== Plasmodium falciparum PF3D7_0618300 (60S ribosomal protein L27a, putative) [C6KT23] ==

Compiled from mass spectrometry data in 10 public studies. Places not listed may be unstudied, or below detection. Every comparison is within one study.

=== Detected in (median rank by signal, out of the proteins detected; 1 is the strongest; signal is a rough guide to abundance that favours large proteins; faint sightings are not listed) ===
  gametocytes — no. 70 of 4300 (1 study)
  asexual blood stage (Plasmodium falciparum with Homo sapiens) — no. 140 of 5900 (1 study)
  cultured cells — no. 190 of 3500 (3 studies, 40 to 310)
  stage V gametocytes — no. 340 of 2300 (1 study)
  cultured cells (Plasmodium falciparum with Homo sapiens) — no. 440 of 2500 (1 study)

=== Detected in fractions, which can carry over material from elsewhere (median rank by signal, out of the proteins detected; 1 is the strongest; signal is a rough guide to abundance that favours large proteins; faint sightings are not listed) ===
  gametocytes, 35-45% sucrose fraction — no. 430 of 1700 (1 study)
  gametocytes, 45-60% sucrose fraction — no. 510 of 1700 (1 study)

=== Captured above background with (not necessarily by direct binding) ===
  PF3D7_1225200-GFP pull-down vs control beads — GFP-trap pull-downs from nuclear extract of mixed-stage asexual Plasmodium falciparum 3D7 parasites — 3.1× (n=4)
  PfAP2-P-3HA pull-down vs control pull-down — anti-HA immunoprecipitates from Plasmodium falciparum DiCre clone II3 parasites in human erythrocytes at 16 h post-invasion — 2.3× (n=3)
  Md1-TurboID with biotin vs untagged wild type — streptavidin pull-downs from Plasmodium falciparum NF54 gametocytes — quantified only in Md1-TurboID +biotin (n=3)